**Protein composition of human heart tissue from heart failure patients and non-failing donors [1-207 of 4354]**

Heart tissue from patients with heart failure and from healthy non-failing donors was lysed in SDS with acoustic sonication, digested with trypsin and analysed by data-independent acquisition mass spectrometry. This page pools failing and non-failing samples to describe what human myocardium contains in general, not how heart failure alters it.

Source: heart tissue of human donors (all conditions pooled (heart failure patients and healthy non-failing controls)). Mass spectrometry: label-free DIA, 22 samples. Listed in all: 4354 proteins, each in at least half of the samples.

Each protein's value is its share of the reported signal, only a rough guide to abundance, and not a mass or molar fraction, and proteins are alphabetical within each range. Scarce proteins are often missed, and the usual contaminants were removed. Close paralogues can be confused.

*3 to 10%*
- ACTC1
- MYH7
- MYL2
- MYL3

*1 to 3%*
- ALB
- FABP3
- MB
- SLC25A4
- TNNI3
- TPM2
- TPM3

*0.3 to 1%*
- ACO2
- ACTA1
- ACTN2
- ALDOA
- ATP5F1A
- ATP5F1B
- ATP5MF
- ATP5MG
- ATP5PO
- CKM
- CKMT2
- COL1A1
- COX4I1
- COX6C
- CRYAB
- CYCS
- DES
- FHL1
- FHL2
- GAPDH
- GOT2
- H2AC11/H2AC20/H2AC18/…
- H2BC17
- H4C1
- HBA1
- HBB
- IDH2
- LDB3
- LDHB
- MDH1
- MDH2
- MT-CO2
- MYBPC3
- SLC25A3
- TNNT2
- TPM1
- TTN
- VIM

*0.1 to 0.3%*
- ACAA2
- ACADM
- ACADVL
- ACAT1
- ACTG1
- AK1
- ALDOC
- APCS
- ATP2A2
- ATP5F1C
- ATP5F1E
- ATP5ME
- ATP5PB
- ATP5PD
- CASQ2
- CFL1
- COL1A2
- COL4A1
- COL6A1
- COL6A2
- COL6A3
- COX5A
- COX5B
- COX6A2
- CS
- CSRP3
- CTSD
- CYC1
- DECR1
- DLD
- ECH1
- EEF1A2
- ENO3
- ETFA
- ETFB
- FBN1
- FH
- FLNC
- GOT1
- GPI
- H1-4
- H3-3A
- HADH
- HADHA
- HADHB
- HSPA1A/HSPA1B
- HSPA2
- HSPA8
- HSPB1
- HSPE1
- IGHG1
- IGKC
- LDHA
- LGALS1
- MGST3
- MYL4
- MYOM1
- MYOM2
- MYOZ2
- NDUFA4
- NDUFA9
- NDUFB10
- NDUFB9
- NDUFS1
- NDUFV1
- NIPSNAP2
- NNT
- OGDH
- PDHA1
- PDHB
- PDLIM5
- PEBP1
- PFKM
- PGAM1
- PGK1
- PKM
- PMP2
- PPIA
- PRDX1
- PRDX2
- SDHA
- SDHB
- SERPINA1
- SOD1
- SOD2
- SORBS2
- SUCLG1
- TF
- TNNC1
- TPI1
- TUBA1B
- TUBB4B
- TUFM
- UQCRB
- UQCRC1
- UQCRC2
- UQCRFS1
- UQCRQ
- VDAC1
- VDAC2
- VDAC3
- YWHAB

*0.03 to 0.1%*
- ACSL1
- AIFM1
- CAVIN1
- CISD1
- COL4A2
- COL4A3
- COX6B1
- CYB5R1
- DLST
- DSTN
- GSN
- H2BC12L
- HK1
- HP
- HRC
- HSP90AB1
- HSPA9
- HSPB7
- HSPD1
- HSPG2
- IGHG2
- IMMT
- LMNA
- MAOB
- MAPRE1
- MYH3
- MYOM3
- NDUFA11
- NDUFA12
- NDUFA13
- NDUFA6
- NDUFB3
- NDUFB4
- NDUFB7
- NDUFC2
- NDUFS3
- NDUFS6
- NDUFS7
- NEBL
- NME2
- OXCT1
- PARK7
- PFN1
- PGM1
- PHB1
- PHB2
- PLN
- PRDX3
- PRDX6
- PYGB
- RDX
- RPS27A
- SLC25A11
- SUCLA2
- TGM2
- UQCR10

Sarcomeric proteins dominate the top of the list, including cardiac actin, beta-myosin heavy chain (MYH7), ventricular myosin light chains, cardiac troponins I and T and myosin-binding protein C. Myoglobin, heart fatty acid-binding protein, creatine kinases and many respiratory-chain and ATP synthase subunits reflect the oxidative metabolism of cardiomyocytes. Albumin and haemoglobin come from blood retained in the tissue, and collagen I and vimentin from the interstitium.